## Nucleolar protein 4-like (NOL4L), Homo sapiens [Q96MY1]

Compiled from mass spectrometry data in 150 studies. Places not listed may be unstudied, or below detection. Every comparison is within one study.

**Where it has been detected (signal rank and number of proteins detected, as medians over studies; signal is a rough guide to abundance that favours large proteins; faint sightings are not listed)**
• hESC-derived organoids [no. 760 of 7200 (1 study)]
• VL-17A cells [no. 1400 of 6100 (1 study)]
• iPSC-derived midbrain progenitor cells [no. 1600 of 6700 (1 study)]
• KM12SM cells [no. 1700 of 6700 (1 study)]
• BE(2)-C cells [no. 2000 of 7400 (1 study)]
• KM12C cells [no. 2100 of 6800 (1 study)]
• neural progenitor cells [no. 2000 of 5700 (1 study)]
• telencephalic organoids [no. 2000 of 5900 (1 study)]
• aortic endothelial cells [no. 2600 of 8600 (1 study)]
• lentoid bodies [no. 2700 of 8700 (1 study)]
• brain endothelial cells [no. 2700 of 8500 (1 study)]
• lung endothelial cells [no. 2800 of 8500 (1 study)]
• neural stem cells [no. 2900 of 8400 (2 studies, 2700 to 3000)]
• iPSC-derived dopaminergic neurons [no. 2900 of 8800 (1 study)]
• melanoma cells [no. 2700 of 7400 (1 study)]
• neurons [no. 2400 of 5800 (1 study)]
• blood outgrowth endothelial cells [no. 2900 of 8300 (1 study)]
• choroid plexus organoids [no. 2600 of 6300 (1 study)]
• SU.86.86 cells [no. 2900 of 7900 (1 study)]
• cortical plate [no. 1700 of 2600 (1 study)]
• EA.hy926 cells [no. 3000 of 7900 (2 studies, 2600 to 3400)]
• kidney endothelial cells [no. 3200 of 8500 (1 study)]
• cardiac endothelial cells [no. 3200 of 8400 (1 study)]
• HT-29 cells [no. 3400 of 9400 (2 studies, 3000 to 3800)]
• double-positive cells [no. 2700 of 5800 (1 study)]
• HCCLM3 cells [no. 2800 of 5800 (1 study)]
• iPSC-derived neural cells [no. 3400 of 8300 (1 study)]
• Kasumi-1 cells [no. 2100 of 3000 (1 study)]
• HUVEC [no. 3500 of 8500 (3 studies, 2500 to 3900)]
• liver endothelial cells [no. 3500 of 8400 (1 study)]
• A375 cells [no. 3100 of 6300 (4 studies, 2400 to 4300)]
• induced neurons [no. 3400 of 7600 (3 studies, 2600 to 4400)]
• brain microvascular endothelial cells [no. 2900 of 5300 (3 studies, 2800 to 3200)]
• iPSC-derived retinal pigment epithelium [no. 3500 of 7600 (1 study)]
• umbilical vein endothelial cells [no. 3200 of 6200 (2 studies, 2800 to 3500)]
• transplanted colon organoids [no. 3400 of 6700 (1 study)]
• MAST109 cells [no. 3900 of 8700 (1 study)]
• breast tumor [no. 2800 of 4600 (1 study)]
• Caco-2 cells (Homo sapiens with Severe acute respiratory syndrome coronavirus 2) [no. 2900 of 4900 (3 studies, 2400 to 3000)]
• SW620 cells [no. 3600 of 7300 (2 studies, 2300 to 4900)]
• Caco-2 cells [no. 2900 of 4900 (4 studies, 2500 to 4100)]
• iPSC-derived neurons [no. 3500 of 6900 (3 studies, 3400 to 4300)]
• THP-1 cells [no. 3100 of 5100 (2 studies, 2100 to 4000)]
• DAOY cells [no. 3600 of 7000 (1 study)]
• colon organoids [no. 3700 of 7500 (1 study)]
• endothelial colony forming cells [no. 3900 of 8300 (1 study)]
• HMC3 cells [no. 4000 of 8100 (2 studies, 3600 to 4400)]
• U2OS cells [no. 4200 of 8800 (2 studies, 3900 to 4500)]
• K562 cells [no. 3700 of 7000 (4 studies, 1900 to 4800)]
• SW1463 cells [no. 4200 of 8600 (1 study)]
• HepG2 cells [no. 4000 of 7800 (11 studies, middle half 3000 to 4200)]
• lung microvascular endothelial cells [no. 3100 of 4600 (1 study)]
• colon goblet cells [no. 3800 of 6800 (1 study)]
• Mast97 cells [no. 4400 of 8700 (1 study)]
• KCNR cells [no. 4400 of 8700 (1 study)]
• brain organoids (Homo sapiens with Oropouche virus) [no. 3400 of 5200 (1 study)]
• TT cells [no. 4300 of 8100 (1 study)]
• SH-SY5Y cells [no. 4300 of 8000 (8 studies, middle half 3400 to 4400)]
• iPSC-derived cardiomyocytes [no. 5000 of 11000 (1 study)]
• induced pluripotent stem cells [no. 4200 of 7800 (1 study)]
• HT-1080 cells [no. 4500 of 8500 (2 studies, 4200 to 4700)]
• KURAMOCHI cells [no. 3500 of 5100 (1 study)]
• SW480 cells [no. 4200 of 7400 (4 studies, 3000 to 5600)]
• OVSAHO cells [no. 3500 of 5000 (1 study)]
• Huh7 cells [no. 4500 of 8200 (3 studies, 3800 to 4800)]
• K029A cells [no. 4100 of 6600 (1 study)]
• gastric cancer cell lines [no. 4300 of 7500 (1 study)]
• cholangiocytes [no. 4300 of 7500 (1 study)]
• AsPC-1 cells [no. 4100 of 6700 (1 study)]
• ovarian tumor [no. 4400 of 7300 (1 study)]
• dermal microvascular endothelial cells [no. 4100 of 6500 (1 study)]
• HEK293T cells [no. 4500 of 7700 (2 studies, 2600 to 6500)]
• SW1990 cells [no. 4300 of 7000 (1 study)]
• GP2d cells [no. 4200 of 6700 (1 study)]
• iPSC-derived neuronal cells [no. 4500 of 7600 (1 study)]
• OVCAR-3 cells [no. 4800 of 8700 (2 studies, 4700 to 5000)]
• jejunal enteroids [no. 4300 of 6700 (1 study)]
• N/TERT-1 keratinocytes [no. 4400 of 6900 (1 study)]
• D283 Med cells [no. 5200 of 9600 (1 study)]
• A549 cells [no. 4800 of 8100 (6 studies, 3500 to 5800)]
• LPS141 cells [no. 4400 of 6600 (1 study)]
• KYSE-270 cells [no. 4900 of 8300 (1 study)]
• WM239A cells [no. 4600 of 7100 (1 study)]
• cerebral organoids [no. 4700 of 7500 (3 studies, 3900 to 5000)]
• jejunal mucosa [no. 4400 of 6400 (1 study)]
• A549 cells (Homo sapiens with Influenza A virus) [no. 5200 of 8800 (2 studies, 5100 to 5200)]
• colorectal tumor [no. 5000 of 8000 (2 studies, 3700 to 6200)]
• MDA-MB-468 cells [no. 5800 of 11000 (1 study)]
• SK-N-BE(2) cells [no. 4600 of 6800 (2 studies, 4000 to 5100)]
• COR-L24 cells [no. 5300 of 8500 (1 study)]
• SaOS-2 cells [no. 4900 of 7000 (1 study)]
• LS180 cells [no. 6200 of 11000 (1 study)]
• MEL202 R625G-DEG cells [no. 5300 of 7900 (1 study)]
• Jurkat cells [no. 5600 of 8800 (2 studies, 5200 to 6100)]
• prostate cancer cells [no. 6300 of 9600 (1 study)]
• Merkel cell carcinoma xenograft tumor (Homo sapiens with Mus musculus) [no. 6700 of 11000 (1 study)]
• head and neck squamous cell carcinoma tumor [no. 6300 of 9200 (1 study)]
• iPSC-derived macrophages [no. 6300 of 9100 (1 study)]
• 1321N1 cells [no. 7000 of 11000 (1 study)]

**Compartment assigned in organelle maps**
• nucleus [NCI-H1975 cells, NCI-H2009 cells, NCI-H727 cells, HEK293 cells, iNeurons]

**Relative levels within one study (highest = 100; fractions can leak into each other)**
• HCC1187 cells 100, HCC1569 cells 86, HCC1937 cells 35, HCC70 cells 34, down to SK-BR-3 cells 15
• HCC38 cells 100, MDA-MB-157 cells 91, SUM149PT cells 55, MCF7 cells 53, down to T47D cells 22
• SUM185PE cells 100, HCC1937 cells 26, HCC2157 cells 25, HCC1599 cells 24, down to MDA-MB-231 cells 11
• MOLT-14 cells 100, MOLT-13 cells 96, HPB-ALL cells 84, COG-LL-332h cells 83, down to COG-LL-394h cells 16
• SU.86.86 cells 100, TT cells 47, KYSE-270 cells 29, COR-L24 cells 27
• SK-N-AS cells 100, Jurkat cells 43, HEK293T cells 10
• fractions of neural stem cells: nucleus 100, whole 44, cytosol 31
• MOLM-16 cells 100, K562 cells 34, NOMO-1 cells 12

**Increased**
• human A375 melanoma cells | vemurafenib (24 h) vs untreated | 1.6-fold (n=3)
• human A431 epidermoid carcinoma cells | gefitinib (48 h) vs untreated, both with BCL6 siRNA | 1.4-fold (n=3)
• adrenal gland tissue from children | adrenocortical tumour vs normal adrenal tissue | 1.7-fold (n=32)
• human neural stem cells differentiated in culture for 14 days vs human neural stem cells in culture | 14 days of differentiation (PBS) vs undifferentiated | 1.7-fold (n=3)
• embryoid bodies differentiated from human H9 embryonic stem cells vs human H9 embryonic stem cells | embryoid body differentiation vs undifferentiated stem cells | 2.1-fold (n=3)
• laser-microdissected epithelial cells from human fallopian tube lesions and high-grade serous carcinoma | invasive carcinoma vs FOXJ1-negative epithelium | 2.2-fold (n=6)
• human HFFF-TERT fibroblasts | MG132 (from 2 h after infection) vs no MG132, in vaccinia virus infection at 12 h | 1.3-fold (n=3)
• human hiPSC-derived Ngn2-induced neurons vs human hiPSCs | Ngn2-induced neurons (18 days) vs hiPSCs | 6.6-fold (n=2)
• H9 human embryonic stem cells differentiating into induced neurons by NGN2 induction | day 2 vs day 0 of neuronal differentiation | 1.8-fold (n=2)
• H9 human embryonic stem cells differentiating into induced neurons by NGN2 induction | day 4 vs day 0 of neuronal differentiation | 3.3-fold (n=2)
• H9 human embryonic stem cells differentiating into induced neurons by NGN2 induction | day 6 vs day 0 of neuronal differentiation | 4.9-fold (n=2)
• H9 human embryonic stem cells differentiating into induced neurons by NGN2 induction | day 8 vs day 0 of neuronal differentiation | 5.9-fold (n=2); this study has 2 more such comparisons
• human iPSC-derived cells carrying doxycycline-inducible NGN2, cultured feeder-free | day 7 of neuronal induction vs undifferentiated iPSCs | 2.8-fold (n=3)
• human iPSC-derived cells carrying doxycycline-inducible NGN2, cultured feeder-free | day 14 of neuronal induction vs undifferentiated iPSCs | 2.1-fold (n=3)
• human iPSC-derived endothelial cells vs human induced pluripotent stem cells | iPSC-derived endothelial cells (day 21) vs undifferentiated iPSCs | 2.1-fold (n=3)
• human KOLF2.1J iPSCs differentiated into neurons in culture | day 7 of neuronal differentiation vs undifferentiated iPSCs | 3.1-fold (n=5)
• human KOLF2.1J iPSCs differentiated into neurons in culture | day 10 of neuronal differentiation vs undifferentiated iPSCs | 3.4-fold (n=5)
• human KOLF2.1J iPSCs differentiated into neurons in culture | day 14 of neuronal differentiation vs undifferentiated iPSCs | 3.4-fold (n=5)
• human KOLF2.1J iPSCs differentiated into neurons in culture | day 21 of neuronal differentiation vs undifferentiated iPSCs | 3.1-fold (n=5)
• human KOLF2.1J iPSCs differentiated into neurons in culture | day 28 of neuronal differentiation vs undifferentiated iPSCs | 2.5-fold (n=5)
• human NGN3-inducible iPSC-derived neurons (NGN3m line) differentiated in culture | day 3 vs day 0 of doxycycline-induced NGN3 differentiation | 2.3-fold (n=3)
• human NGN3-inducible iPSC-derived neurons (NGN3m line) differentiated in culture | day 5 vs day 0 of doxycycline-induced NGN3 differentiation | 16-fold (n=3)
• human NGN3-inducible iPSC-derived neurons (NGN3m line) differentiated in culture | day 5 vs day 3 of doxycycline-induced NGN3 differentiation | 6.7-fold (n=3)
• human iPSC-derived (KOLF2.1J) neurons differentiated for 21 days | HSV-1 (MOI 1, 5 days) vs mock infection | 2.1-fold (n=3)
• human Ff-I01 iPSCs differentiated into hepatocyte-like cells in 2D culture | day 4 of differentiation vs day 0 iPSCs | 1.8-fold (n=2)
• human Ff-I01 iPSCs differentiated into hepatocyte-like cells in 2D culture | day 7 of differentiation vs day 0 iPSCs | 2.1-fold (n=3)
• human Ff-I01 iPSCs differentiated into hepatocyte-like cells in 2D culture | day 9 of differentiation vs day 0 iPSCs | 2.2-fold (n=3)
• human Ff-I01 iPSCs differentiated into hepatocyte-like cells in 2D culture | day 11 of differentiation vs day 0 iPSCs | 2.5-fold (n=3); this study has 2 more such comparisons
• human MCF7 breast cancer cells | long-term estrogen deprivation vs parental regular medium | 2.3-fold (n=3)
• human PaTu-8902 pancreatic cancer cells | 500 nM brequinar (7 days) vs DMSO | 1.3-fold (n=3)
• human SH-SY5Y neuroblastoma cells | differentiated vs undifferentiated, wild type | 2.1-fold (n=3)
• human pluripotent stem cells differentiating into cerebral organoids | 4 days vs 0 min of differentiation | 2.5-fold (n=4)
• human pluripotent stem cells differentiating into cerebral organoids | 8 days vs 0 min of differentiation | 3.7-fold (n=4)

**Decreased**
• BRAF-inhibitor-resistant human A375R melanoma cells selected with PLX4032 vs human A375 melanoma cells | BRAF-inhibitor-resistant A375R vs parental A375, both DMSO-treated | 1.6-fold (n=4)
• human stem cell-derived lung alveolar type II epithelial cells | nsp15 H235A EndoU mutant vs wild-type SARS-CoV-2 (72 h) | 1.9-fold (n=3)
• human HAP1 wild-type cells | IFNγ vs untreated | 2-fold (n=3)
• human Huh7.5 hepatoma cells transduced with lentivirus | Zika virus infection vs mock, in empty-vector control cells | quantified only in control mock (n=4)
• human Huh7.5 hepatoma cells transduced with lentivirus | dengue virus 2 infection vs mock, in empty-vector control cells | quantified only in control mock (n=5)
• proliferative early-passage human IMR90 lung fibroblasts | Inflachromene (5 days) vs untreated | 1.8-fold (n=3)
• proliferative early-passage human IMR90 lung fibroblasts | DMAG-17 (3 days) vs untreated | 1.6-fold (n=3)
• human iPSC-derived (KOLF2.1J) neurons differentiated for 21 days | H1N1 (MOI 5, 48 h) vs mock infection | 1.6-fold (n=3)
• human JMSU1 bladder cancer cells | erdafitinib-resistant vs parental | 2.1-fold (n=3)
• human K029A melanoma cells | chronic BRAF-inhibitor resistant vs parental, both DMSO-treated | 1.5-fold (n=3)
• human K029A melanoma cells | pitavastatin plus GGPP vs pitavastatin alone, in BRAF-inhibitor resistant cells | 1.4-fold (n=3)
• human K562 chronic myeloid leukemia cells and their imatinib-resistant derivative ImR | imatinib-resistant ImR vs parental K562, both drug-free | 1.3-fold (n=4)
• kidney organoids differentiated from human induced pluripotent stem cells | day 34 vs day 22 of differentiation | 2.4-fold (n=3)
• human MCF7 breast cancer cells | STARD7 shRNA knockdown vs control shRNA | 2-fold (n=3)
• human MDA-MB-231 triple-negative breast cancer cells | radioresistant vs parental (radiosensitive) | 2.1-fold (n=3)
• human NCI-H1944 lung adenocarcinoma cells | IFN-γ (48 h) vs no IFN-γ, both with negative control siRNA | 1.8-fold (n=3)
• human NCI-H1944 lung adenocarcinoma cells | IFN-γ (48 h) vs no IFN-γ, both with PTP4A1 siRNA | 1.6-fold (n=3)
• human OVCAR3 ovarian cancer cells | wheldone (1 µM, 24 h) vs DMSO | 1.7-fold (n=3)
• pancreatic cells differentiated in vitro from human embryonic stem cell line HUES8 | day 59 duct-like organoids vs day 13 pancreatic progenitors | 1.8-fold (n=3)
• human WERI-RB1 retinoblastoma cells | etoposide-resistant WERI-ETOR vs parental WERI-RB1 | 2.3-fold (n=5)

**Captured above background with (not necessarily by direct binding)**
• anti-GFP pull-downs from nuclear extracts of human K562 cells | GFP-LSD1 pull-down vs control pull-down | 46-fold (n=3)
• neutravidin pull-downs of biotinylated proteins from human NB4 cells expressing BirA ligase | C/EBPα p30-BirA vs BirA alone | quantified only in p30-BirA (n=4)

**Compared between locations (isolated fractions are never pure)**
• Homo sapiens | immortalized HCMEC/D3 cells vs primary HBMVEC | 2.3-fold lower (n=3)
• Homo sapiens | HepG2 cells vs PH5CH hepatocytes | 1.5-fold higher (n=3)
• Homo sapiens | HLE cells vs PH5CH hepatocytes | quantified only in PH5CH (n=3)
• Homo sapiens iPSC-derived cortical neurons | neurites vs somata, wild-type ZNF804A | 2.6-fold lower (n=5)
• human neural stem cells | nucleus vs whole cell input | 2.3-fold higher (n=4)
• human neural stem cells | nucleus vs cytosol | 3.1-fold higher (n=4)
• Homo sapiens | hSYN1::dTomato+ neurons vs SOX2::EGFP+ progenitors at day 90 | 1.7-fold higher (n=3)
• Homo sapiens | hSYN1::dTomato+ neurons vs SOX2::EGFP+ progenitors at day 120 | 1.5-fold higher (n=3)

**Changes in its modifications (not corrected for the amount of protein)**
• S130 phosphorylation (Q96MY1): human BT-474 cells | 10% serum (10 min) vs untreated | 1.7-fold lower (n=4)
• S130 phosphorylation (Q96MY1): human cardiac myocytes (HCM) in culture | 10% serum (10 min) vs untreated | 1.9-fold lower (n=4)
• S130 phosphorylation (Q96MY1): human ML-1 cells | 10% serum (10 min) vs untreated | 1.8-fold lower (n=4)
• S130 phosphorylation (Q96MY1): human RPE-1 retinal pigment epithelial cells | DYRK1A(WT)-SFB overexpression vs parental | 1.6-fold higher (n=4)
• S130 phosphorylation (Q96MY1): human RPE-1 retinal pigment epithelial cells | kinase-dead DYRK1A(K188R)-SFB vs wild-type DYRK1A-SFB overexpression | 1.6-fold lower (n=4)
• S130 phosphorylation (Q96MY1): differentiated human SGBS adipocytes at day 12 vs human SGBS preadipocytes | differentiated adipocytes (solvent) vs preadipocytes | 3.9-fold lower (n=4)
• S130 phosphorylation (Q96MY1): human pluripotent stem cells differentiating into cerebral organoids | 4 days vs 0 min of differentiation | 1.9-fold higher (n=4)
• S130 phosphorylation (Q96MY1): human pluripotent stem cells differentiating into cerebral organoids | 8 days vs 0 min of differentiation | 2.7-fold higher (n=4)
• S130 phosphorylation (Q96MY1): human SU-DHL-4 cells | additional 10% serum (10 min) vs untreated | 2-fold lower (n=4)
• S130 phosphorylation (Q96MY1): human SW-480 colorectal adenocarcinoma cells | LB-100 (4 µM, 12 h) vs untreated | 1.6-fold lower (n=4)
• S295 phosphorylation (Q96MY1): human A549 cells | HBSS starvation (1 h) vs fed DMEM | 2.2-fold higher (n=6)
• S295 phosphorylation (Q96MY1): human OVCAR5 ovarian cancer cells | cisplatin for 24 h vs untreated, V5-CT45 cells | 2-fold lower (n=4)
• S400 phosphorylation (Q96MY1): human skin-derived mast cells cultured from skin | SCF (8 min) vs untreated | 1.9-fold higher (n=3)
• S400 phosphorylation (Q96MY1): human skin-derived mast cells cultured from skin | SCF (30 min) vs untreated | 2.4-fold higher (n=3)
• S400 phosphorylation (Q96MY1): human skin-derived mast cells cultured from foreskin tissue | SCF (8 min) vs untreated | 1.9-fold higher (n=3)
• S400 phosphorylation (Q96MY1): human skin-derived mast cells cultured from foreskin tissue | SCF (30 min) vs untreated | 2.4-fold higher (n=3)
• T127 phosphorylation (Q96MY1): human OVCAR5 ovarian cancer cells | cisplatin for 24 h vs untreated, V5-CT45 cells | quantified only in CT45 cisplatin 24h (n=4)